**Mrpl22 – Large ribosomal subunit protein uL22m in Rattus norvegicus**

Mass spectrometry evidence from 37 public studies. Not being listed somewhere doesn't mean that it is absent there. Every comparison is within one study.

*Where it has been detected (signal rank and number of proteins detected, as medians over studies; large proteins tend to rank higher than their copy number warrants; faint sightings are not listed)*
atrial cardiomyocytes	no. 1200 of 4400 (1 study)
left ventricle	no. 1600 of 5400 (1 study)
right ventricle	no. 1700 of 5300 (1 study)
kidney tubules	no. 1900 of 5900 (1 study)
heart	no. 1900 of 4400 (7 studies, 1200 to 2200)
heart left ventricle	no. 1600 of 3300 (3 studies, 1600 to 2000)
heart ventricle	no. 1300 of 2100 (1 study)
glomerulus	no. 2300 of 6200 (1 study)
right atrium	no. 2300 of 5700 (1 study)
left atrium	no. 2500 of 5600 (1 study)
INS-1 cells	no. 2400 of 5000 (1 study)
INS-1 832/13 cells	no. 2000 of 3200 (1 study)
INS-1E cells	no. 3500 of 10000 (1 study)
skeletal muscle	no. 2000 of 3400 (1 study)
liver	no. 2100 of 3500 (3 studies, 1700 to 3600)
cultured neuronal cells	no. 2800 of 6300 (1 study)
NR8383 cells	no. 2800 of 6000 (1 study)
kidney	no. 3200 of 7300 (3 studies, 2000 to 3500)
cardiomyocytes	no. 2800 of 5500 (1 study)
testis	no. 2800 of 5600 (1 study)
bone marrow mesenchymal stromal cells	no. 3300 of 7300 (1 study)
submandibular gland	no. 2800 of 4700 (1 study)
spinal cord	no. 3200 of 6000 (2 studies, 2500 to 4000)
R28 cells	no. 2700 of 4200 (1 study)
hippocampus	no. 3800 of 8000 (3 studies, 3000 to 5600)
lung	no. 3700 of 7600 (2 studies, 3000 to 4400)
Sertoli cells	no. 2800 of 4400 (1 study)
primitive heart tube	no. 3700 of 7100 (1 study)
spermatids	no. 2900 of 4200 (1 study)
heart primordium	no. 3900 of 7200 (1 study)
neurointermediate lobe of pituitary	no. 4200 of 7400 (2 studies, 3600 to 4800)

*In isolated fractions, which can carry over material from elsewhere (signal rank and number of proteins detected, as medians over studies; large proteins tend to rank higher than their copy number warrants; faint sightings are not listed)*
INS-1E cells, membranes	no. 2000 of 9300 (1 study)
INS-1E cells, nucleus	no. 2500 of 9300 (1 study)

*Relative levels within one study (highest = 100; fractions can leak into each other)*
left ventricle 100, right ventricle 89, right atrium 46, left atrium 40
kidney 100, skeletal muscle 77, testis 59, lung 49
fractions of INS-1E cells: membranes 100, nucleus 76, whole 49

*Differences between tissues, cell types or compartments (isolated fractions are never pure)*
Rattus norvegicus INS-1E cells | membrane fraction vs total lysate | 1.7x higher (n=3)
heart tissue of rats | left atrium vs left ventricle | 2.5x lower (n=3)
Rattus norvegicus | lung vs kidney | 2.2x lower (n=4)
heart tissue of rats | right atrium vs right ventricle | 1.9x lower (n=3)
Rattus norvegicus | testis vs kidney | 1.6x lower (n=4)